PF3D7_0113700 Heat shock protein 40, type II in Plasmodium falciparum

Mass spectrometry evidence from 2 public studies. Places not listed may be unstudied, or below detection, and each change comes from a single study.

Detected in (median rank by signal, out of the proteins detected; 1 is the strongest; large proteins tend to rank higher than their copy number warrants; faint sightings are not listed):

- cultured cells | no. 2300 of 4100 (1 study)
- gametocytes | no. 3100 of 4700 (1 study)
- asexual blood stage (Plasmodium falciparum with Homo sapiens) | no. 4100 of 5900 (1 study)

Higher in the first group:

- GD1 knockout vs wild type, day 3, in Plasmodium falciparum gametocytes in cultured human red blood cells: 1.5x (n=5)